== Caenorhabditis elegans mpst-4 (Putative thiosulfate sulfurtransferase mpst-4) ==

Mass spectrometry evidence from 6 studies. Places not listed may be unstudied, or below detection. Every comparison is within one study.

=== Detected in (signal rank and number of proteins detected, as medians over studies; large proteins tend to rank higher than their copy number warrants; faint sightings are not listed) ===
• whole animal [rank 1900 of 4300 (1 study)]
• whole organism [rank 2100 of 4900 (2 studies, 2000 to 2200)]
• young adult [rank 3000 of 4900 (1 study)]

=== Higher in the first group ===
• single whole adult Caenorhabditis elegans worms | adult day 10 vs adult day 5 | quantified only in Day 10 (n=10)
• whole 4-day-old adult Caenorhabditis elegans EG1285 unc-47p::GFP GABAergic reporter worms | 200 µg/mL silica nanoparticles vs water mock control | 2.3× (n=6)